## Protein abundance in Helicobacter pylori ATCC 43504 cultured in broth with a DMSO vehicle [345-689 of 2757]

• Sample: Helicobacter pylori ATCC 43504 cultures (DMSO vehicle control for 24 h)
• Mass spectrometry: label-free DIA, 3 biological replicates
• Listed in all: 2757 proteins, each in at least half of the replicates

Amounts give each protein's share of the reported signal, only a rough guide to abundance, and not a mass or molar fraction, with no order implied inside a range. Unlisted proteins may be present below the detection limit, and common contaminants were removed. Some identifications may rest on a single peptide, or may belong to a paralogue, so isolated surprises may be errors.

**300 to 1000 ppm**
A0A3G1LY46 (Relaxase); AA973_03800 (3-oxoacyl-[acyl-carrier-protein] synthase 2); AA973_05590 (Competence protein); AA977_00720 (Peptidase S13); AA977_01090 (Cysteine desulfurase); accB (Biotin carboxyl carrier protein of acetyl-CoA carboxylase); ACM37_07705 (ATP-dependent nuclease subunit B); acs (Acetyl-coenzyme A synthetase); acsA (Acetyl-coenzyme A synthetase); alaS (Alanine--tRNA ligase); algC (Phosphomannomutase/phosphoglucomutase); ansA (L-asparaginase); apt (Adenine phosphoribosyltransferase); arsR (Transcriptional regulatory protein ArsR); atpC (ATP synthase epsilon chain); atpF (ATP synthase subunit b); B0X29_01190 (Neuraminyllactose-binding hemagglutinin); B0X44_07465 (Aspartokinase); B0X45_03825 (Endoribonuclease VapD); B0X61_05800 (Fused signal transduction protein/response regulator); B0X66_06695 (DUF4006 family protein); B0X69_03400 (TolC family protein); BB415_03770 (Polymer-forming cytoskeletal family protein); BB432_03020 (Phosphoserine phosphatase SerB); BGL75_06450 (ATP F0F1 synthase subunit B); bipA (Large ribosomal subunit assembly factor BipA); BIZ48_03300 (Acetyl-CoA acetyltransferase).
BIZ48_07700 (Carbonic anhydrase); C2R66_07565 (NADH-ubiquinone oxidoreductase chain E); C2R76_01140 (Beta-lactamase); C2R92_02910 (Methionine biosynthesis PLP-dependent protein); cah (Alpha-carbonic anhydrase); clpP (ATP-dependent Clp protease proteolytic subunit); clpY (ATP-dependent protease ATPase subunit HslU); copP (COP-associated protein); DDP57_01540 (HP0268 domain-containing protein); def1 (Peptide deformylase); EC545_00960 (Universal stress protein); EC578_00135 (Lipoprotein); ECC19_00200 (ATP-dependent nuclease subunit B); eda (2-dehydro-3-deoxy-phosphogluconate aldolase); edd (Phosphogluconate dehydratase); EPC76_01845 (Carbonic anhydrase); F7200_01780 (Threonine synthase); fbp (Fructose-1,6-bisphosphatase class 1); fliW (Flagellar assembly factor FliW); frdA (succinate dehydrogenase); ftsZ (Cell division protein FtsZ); gapB (Glyceraldehyde-3-phosphate dehydrogenase); glk (Glucokinase); glnA (glutamine synthetase); gltX (Glutamate--tRNA ligase); glyA (Serine hydroxymethyltransferase); gmhA (Phosphoheptose isomerase).
groEL (60 kDa chaperonin); gtaB (UTP--glucose-1-phosphate uridylyltransferase); guaB (Inosine-5'-monophosphate dehydrogenase); gyrA (DNA gyrase subunit A); GZ76_00030 (Aldo/keto reductase); hcpD_1 (Beta-lactamase); hefB (Membrane fusion protein of the hefABC efflux system HefB); hemE (Uroporphyrinogen decarboxylase); hisS (Histidine--tRNA ligase); HK440_02110 (Prohibitin family protein); HK440_06310 (ATP F0F1 synthase subunit B); HMPREF1401_00632 (DNA primase small subunit); hopX (Helicobacter outer membrane protein); HPAG1_1461 (LPP20 lipofamily protein); HPAKL86_03805 (Cadmium, zinc and cobalt-transporting ATPase); HPATCC43504_00022 (Carboxynorspermidine synthase); HPATCC43504_00622 (Uncharacterized protein); HPATCC43504_00632 (Ferredoxin--NADP reductase); HPATCC43504_00663 (F0F1 ATP synthase subunit delta); HPATCC43504_00735 (L,D-transpeptidase catalytic domain); HPATCC43504_01138 (RutC family protein); HPATCC43504_01230 (Thioredoxin-like fold domain-containing protein); HPATCC43504_01297 (DUF5644 domain-containing protein); HPATCC43504_01477 (Adenosine deaminase); HPATCC43504_01514 (UPF0323 lipoprotein HPATCC43504_01514); HPHPH1_0462 (CheW-like domain protein); HPHPP11B_1719 (2Fe-2S iron-sulfur cluster binding domain protein).
HPHPP2_1545 (Fibronectin-binding A family protein); HPOKI112_04690; HPP12_1542 (Polymer-forming cytoskeletal family protein); HPSA50_1781 (Iron-sulfur cluster-binding protein); HPSH169_06760 (Uncharacterized protein); HPSJM_00655 (DUF874 family protein); hslU (ATP-dependent protease ATPase subunit HslU); ileS (Isoleucine--tRNA ligase); katA (Catalase); kdsA (2-dehydro-3-deoxyphosphooctonate aldolase); L930_05125 (NADP-dependent alcohol dehydrogenase); L931_06515 (Cytochrome C biogenesis protein CcmH); L931_07880 (Succinyl-CoA:3-ketoacid-CoA transferase); lepB (Signal peptidase I); lon (Lon protease); lpoB (Penicillin-binding protein activator LpoB); lpxA (Acyl-[acyl-carrier-protein]--UDP-N-acetylglucosamine O-acyltransferase); lysS (Lysine--tRNA ligase); metB (Cystathionine gamma-synthase); metG (Methionine--tRNA ligase); mqnE (Aminodeoxyfutalosine synthase); N199_03710 (Iron-sulfur protein); N199_05050 (Phosphogluconate dehydratase); N409_00225 (Phospholipid-binding protein); ndhJ (NADH-quinone oxidoreductase); nifU (Nitrogen fixation protein NifU); nrdA (Ribonucleoside-diphosphate reductase).
nuoB (NADH-quinone oxidoreductase subunit B); nuoI (NADH-quinone oxidoreductase subunit I); NY40_0575 (Ubiquinol cytochrome c oxidoreductase, Rieske2Fe-2S subunit); NY40_0761 (Cbb3-type cytochrome c oxidase subunit I); oorD (2-oxoglutarate-acceptor oxidoreductase subunit OorD); OUE_0110 (Response regulator); OUQ_0316 (Cysteine-rich domain protein); P741_003550 (Saccharopine dehydrogenase family protein); P741_006060 (NADH-ubiquinone oxidoreductase chain F); panB (3-methyl-2-oxobutanoate hydroxymethyltransferase); pdxJ (Pyridoxine 5'-phosphate synthase); petA (Ubiquinol-cytochrome c reductase, iron-sulfur subunit); pgbB (Plasminogen-binding protein PgbB); pgi (Glucose-6-phosphate isomerase); plsX (Phosphate acyltransferase); pyrE (Orotate phosphoribosyltransferase); pyrG (CTP synthase); rfaD (ADP-glyceromanno-heptose 6-epimerase); RGC53_05360 (Acetyl-CoA carboxylase biotin carboxylase subunit); RGC63_00040 (S-ribosylhomocysteine lyase); rnj (Ribonuclease J); rpmA (Large ribosomal subunit protein bL27); rpmC (Large ribosomal subunit protein uL29); rpmE (Large ribosomal subunit protein bL31); rpsU (Small ribosomal subunit protein bS21); SE88_00160 (DUF1523 family protein); secA (Protein translocase subunit SecA).
serS (Serine--tRNA ligase); sotB (Probable sugar efflux transporter); surE (5'-nucleotidase SurE); tal (Transaldolase); tlpD (Chemotaxis chemoreceptor TlpD); tonB (Protein TonB); tpiA (Triosephosphate isomerase); ureE (Urease accessory protein UreE); wbpB (Gfo/Idh/MocA family oxidoreductase); yfkN (Trifunctional nucleotide phosphoesterase proteinYfkN); yheS (ABC transporter ATP-binding proteinYheS); ykgB (Inner membrane protein ykgB).

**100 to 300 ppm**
AA973_02760 (Uncharacterized protein); AA973_03445 (Hydrogenase 2 large subunit); AA977_00500 (2-hydroxyacid dehydrogenase); AA977_04915 (Thiol:disulfide interchange protein); accA (Acetyl-coenzyme A carboxylase carboxyl transferase subunit alpha); accC (Biotin carboxylase); ald2 (alanine dehydrogenase); argS (Arginine--tRNA ligase); asd (Aspartate-semialdehyde dehydrogenase); ATCC43526_ICEHptfs3_14 (Uncharacterized protein).
atpB (ATP synthase subunit a); B0X29_02420 (NADH-quinone oxidoreductase subunit L); B0X38_02220 (Outer membrane beta-barrel protein HofG); B0X38_03030 (phospholipase D); B0X55_07425 (Cadmium-translocating P-type ATPase); B0X58_05240 (Superoxide dismutase); B0X66_02120 (Septum site-determining protein MinD); B0X69_03615 (Chromosome partitioning protein ParB); BB395_00420 (Cadmium-translocating P-type ATPase); BB399_05755 (Phospho-2-dehydro-3-deoxyheptonate aldolase).
BB415_07075 (Tellurite resistance TerB family protein); BB436_05610 (Biopolymer transport protein ExbD); BGL75_00080 (adenosylhomocysteine nucleosidase); BIZ48_01925 (CopD family copper resistance protein); BZK18_01905 (Sodium/proline symporter); BZK24_07655 (RNA-binding S4 domain-containing protein); C2840_00515 (Hydroxyacid dehydrogenase); C2R50_06440 (LPP20 lipofamily protein); C2R55_07365 (2-nitropropane dioxygenase); C2R60_02745 (Ribonucleoside-diphosphate reductase).
cag3 (Cag pathogenicity island protein 3); cagE (CagE protein); carB (Carbamoyl phosphate synthase large chain); cbpA (Co-chaperone-curved DNA binding protein A); ccoP (Cytochrome c oxidase subunit III); D8X81_00655 (Methyl-accepting chemotaxis protein); D8X81_05210 (Mechanosensitive ion channel family protein); dapA (4-hydroxy-tetrahydrodipicolinate synthase); dapB (4-hydroxy-tetrahydrodipicolinate reductase); dapD (2,3,4,5-tetrahydropyridine-2,6-dicarboxylateN-succinyltransferase).
DD751_05935 (Nucleoside permease); ddl (D-alanine--D-alanine ligase); DDP35_00260 (Chemotaxis protein CheV); DDP57_06450 (Single-stranded DNA-binding protein); deoB (Phosphopentomutase); deoD (Uridine phosphorylase); deoD (Purine nucleoside phosphorylase DeoD-type); dsbB (Disulfide bond formation protein B); dut (dUTP diphosphatase); EC515_01370 (SPOR domain-containing protein).
EC517_02770 (Aminotransferase); EC518_05475 (Lipoprotein); EC518_13730 (thioredoxin-dependent peroxiredoxin); EC565_00895 (NYN domain-containing protein); EC574_05345 (DNA-directed DNA polymerase); EC590_01245 (Nucleoid-associated protein EC590_01245); EC594_02385 (Chaperone protein ClpB); ECC23_03710 (Glycosyltransferase family 25 protein); EDB75_08810 (Glycolate oxidase subunit GlcD); EDB76_02505 (Cystathionine gamma-synthase).
EGV97_00905 (Tellurite resistance TerB family protein); EGW01_03265 (Cytochrome-c peroxidase); EGW01_03975 (DEAD/DEAH box helicase); EGW01_05075 (tRNA-dihydrouridine synthase); eno (Enolase); EPC71_03405 (D-3-phosphoglycerate dehydrogenase); EPC76_03640 (Biotin/lipoyl-binding protein); EPC76_06355 (DUF2018 family protein); EPC81_01885 (Single-stranded DNA-binding protein); exbB (Biopolymer transport protein).
F7195_05765 (D-3-phosphoglycerate dehydrogenase); fliW2 (Flagellar assembly factor FliW); folD (Bifunctional protein FolD); frdC (Fumarate reductase cytochrome b subunit); ftsA (Cell division protein FtsA); galE (UDP-glucose 4-epimerase); galU (UTP--glucose-1-phosphate uridylyltransferase); gapB (Glyceraldehyde-3-phosphate dehydrogenase 2); gatA (Glutamyl-tRNA(Gln) amidotransferase subunit A); gatB (Aspartyl/glutamyl-tRNA(Asn/Gln) amidotransferase subunit B).
gatC (Aspartyl/glutamyl-tRNA(Asn/Gln) amidotransferase subunit C); glmM (Phosphoglucosamine mutase); gltX1 (Glutamate--tRNA ligase); glyA (Serine hydroxymethyltransferase); glyQ (Glycine--tRNA ligase alpha subunit); glyS (Glycine--tRNA ligase beta subunit); gsp (Glutathionylspermidine synthase like protein); gyrB (DNA gyrase subunit B); gyrB (DNA gyrase subunit B); hcpC (Beta-lactamase).
hemL (Glutamate-1-semialdehyde 2,1-aminomutase); hemN (Coproporphyrinogen-III oxidase); hemN_2 (Coproporphyrinogen-III oxidase); HK440_00605 (Outer membrane protein); HK440_05825 (Cag pathogenicity island protein); HMPREF0462_0808 (Outer membrane efflux protein); HMPREF1399_01263 (Uncharacterized protein); homA (Putative outer membrane protein); hopI (Hop family outer membrane protein HopI); HPAG1_0758 (Nitronate monooxygenase domain-containing protein).
HPAKL86_01690 (Nitrogen fixation protein NifU); HPAKL86_06650 (Oligopeptide ABC transporter, permease protein); HPATCC43504_00005 (Lipoprotein); HPATCC43504_00042 (Outer membrane efflux protein); HPATCC43504_00093 (CopG family transcriptional regulator); HPATCC43504_00208 (ATP-binding protein); HPATCC43504_00283 (Lipoprotein); HPATCC43504_00292 (2-hydroxyacid dehydrogenase); HPATCC43504_00427 (Uncharacterized protein); HPATCC43504_00575 (D-lactate dehydrogenase (cytochrome)).
HPATCC43504_00640 (Helicobacter outer membrane protein); HPATCC43504_00654 (DUF2130 domain-containing protein); HPATCC43504_00720 (DC-EC Repeat protein); HPATCC43504_00751 (Sialidase); HPATCC43504_00760 (CopG family transcriptional regulator); HPATCC43504_00808 (CopG family transcriptional regulator); HPATCC43504_00887 (DNA polymerase II); HPATCC43504_00934 (Xanthine-guanine phosphoribosyltransferase); HPATCC43504_01213 (UDP-2,3-diacylglucosamine hydrolase); HPATCC43504_01324 (Flagellar motor switch protein).
HPATCC43504_01404 (Uncharacterized protein); HPATCC43504_01599 (RNA-binding protein KhpB N-terminal domain-containing protein); HPHPA26_0753 (Fibronectin type-III domain-containing protein); HPHPH3_0617 (Uncharacterized protein); HPIN_04290 (Cag pathogenicity island protein 3); HPKE_11350 (Uncharacterized protein); HPNQ4053_1348 (Competence/damage-inducible domain protein); HPSH169_07605 (alanine dehydrogenase); HP_1130 (Putative biopolymer transport protein ExbB-like 1); hslV (ATP-dependent protease subunit HslV).
hydC (Quinone-reactive Ni/Fe-hydrogenase B-typecytochrome subunit); ileS (Isoleucine--tRNA ligase); ilvC (Ketol-acid reductoisomerase (NADP(+))); ilvE (Branched-chain-amino-acid aminotransferase); infA (Translation initiation factor IF-1); kdsA (2-dehydro-3-deoxyphosphooctonate aldolase); L933_02735 (urease); L934_09085 (Glutamine ABC transporter substrate-binding protein); leuS (Leucine--tRNA ligase); lpxD (UDP-3-O-acylglucosamine N-acyltransferase).
miaB (tRNA-2-methylthio-N(6)-dimethylallyladenosine synthase); mnmA (tRNA-specific 2-thiouridylase MnmA); mnmG (tRNA uridine 5-carboxymethylaminomethyl modification enzyme MnmG); mqnC (Cyclic dehypoxanthine futalosine synthase); mqnE (Aminodeoxyfutalosine synthase); mreB (Cell shape-determining protein MreB); mreB3 (Cell shape-determining protein MreB); N207_07545 (Nicotinate phosphoribosyltransferase); N403_05890 (Oxidoreductase); N407_02465 (phosphoserine phosphatase).
N871_04135 (Mechanosensitive ion channel protein); ndhD1 (NAD(P)H-quinone oxidoreductase chain 4 1); nifS (Cysteine desulfurase IscS); nuoB (NADH-quinone oxidoreductase subunit B); nuoH (NADH-quinone oxidoreductase subunit H); nuoN (NADH-quinone oxidoreductase subunit N); nusG (Transcription termination/antitermination protein NusG); NY40_0778 (Probable transcriptional regulatory protein NY40_0778); NY40_0939 (Polysaccharide deacetylase); NY40_1495 (Metallo-beta-lactamase).
oipA (Outer membrane protein); oorB (2-oxoglutarate ferredoxin oxidoreductase subunit beta); OUI_1600 (Outer membrane beta-barrel domain protein); P741_002115 (Uncharacterized protein); paeR7IM (site-specific DNA-methyltransferase (adenine-specific)); panC (Pantothenate synthetase); pctB (Methyl-accepting chemotaxis protein PctB); pheT (Phenylalanine--tRNA ligase beta subunit); plsY (Glycerol-3-phosphate acyltransferase); proC (Pyrroline-5-carboxylate reductase).
proS (Proline--tRNA ligase); purD (Phosphoribosylamine--glycine ligase); purD (Phosphoribosylamine--glycine ligase); pyrH (Uridylate kinase); queF (NADPH-dependent 7-cyano-7-deazaguanine reductase); RGC53_07445 (Carbonic anhydrase); ribH (6,7-dimethyl-8-ribityllumazine synthase); rplJ (Large ribosomal subunit protein uL10); rpmA (Large ribosomal subunit protein bL27); rpmB (Large ribosomal subunit protein bL28).
rpoB (Multifunctional fusion protein); rpoBC (Multifunctional fusion protein); rpoZ (DNA-directed RNA polymerase subunit omega); rpoZ (DNA-directed RNA polymerase subunit omega); rsfS (Ribosomal silencing factor RsfS); secD (Protein translocase subunit SecD); ssb (Single-stranded DNA-binding protein); surE (5'-nucleotidase); thrZ (Threonine--tRNA ligase); trpS (Tryptophan--tRNA ligase).
U064_0442 (Threonine synthase); ureF (Urease accessory protein UreF); valS (Valine--tRNA ligase); ychF (Ribosome-binding ATPase YchF); yidC (Membrane protein insertase YidC); ynaI (Low conductance mechanosensitive channel YnaI); ywlF (Sugar phosphate isomerase YwlF); zwf (Glucose-6-phosphate 1-dehydrogenase).